Daphnia magna APZ42_020441, Caprin-1 [A0A0P5CVF5]

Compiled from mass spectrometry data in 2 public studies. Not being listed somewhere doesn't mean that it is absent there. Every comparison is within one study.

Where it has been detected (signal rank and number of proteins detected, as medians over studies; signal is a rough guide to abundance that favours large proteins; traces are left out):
  gut	#670 of 5000 (1 study)
  whole body	#1200 of 4400 (1 study)
  whole organism	#910 of 2300 (1 study)